Bacteroides thetaiotaomicron BT_0694 (ABC transporter, ATP-binding protein)

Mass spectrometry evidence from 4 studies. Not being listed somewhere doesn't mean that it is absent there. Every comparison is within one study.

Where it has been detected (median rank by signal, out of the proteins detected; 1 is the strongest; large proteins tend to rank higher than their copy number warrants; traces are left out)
- cultured cells — rank 640 of 2100 (2 studies, 390 to 890)
- cultured cells (Bacteroides thetaiotaomicron with Agathobacter rectalis) — rank 1100 of 2000 (1 study)

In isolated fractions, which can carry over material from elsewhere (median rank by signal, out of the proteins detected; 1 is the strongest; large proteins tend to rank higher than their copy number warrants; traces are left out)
- cultured cells, membranes — rank 480 of 3200 (1 study)

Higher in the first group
- egg-white protein vs glucose as sole carbon source, in Bacteroides thetaiotaomicron VPI-5482 cultures in minimal medium: 24-fold (n=3)
- egg-white protein vs yeast protein as sole carbon source, in Bacteroides thetaiotaomicron VPI-5482 cultures in minimal medium: 12-fold (n=4)

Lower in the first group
- BT1221 (G6PDH) deletion vs wild type, in whole cells of Bacteroides thetaiotaomicron VPI-5482: 3.2-fold (n=6)
- rokA (glucokinase) deletion vs wild type, in whole cells of Bacteroides thetaiotaomicron VPI-5482: 2.2-fold (n=5)
- rokA deletion in ppGpp0 background vs ppGpp0 alone, in whole cells of Bacteroides thetaiotaomicron VPI-5482: 2-fold (n=6)